Cavia porcellus DUT (dUTPase domain-containing protein) [H0WA69]

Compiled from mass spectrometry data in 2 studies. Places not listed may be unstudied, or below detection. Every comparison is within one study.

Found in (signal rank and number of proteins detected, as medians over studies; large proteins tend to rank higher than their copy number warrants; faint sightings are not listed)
  sclera; rank 3500 of 6100 (1 study)
  retina; rank 3900 of 6600 (1 study)
  choroid; rank 4500 of 6700 (1 study)

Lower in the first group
  aortic constriction plus isoproterenol heart failure vs sham control — left ventricle free wall of guinea pig hearts — 1.4× (n=4)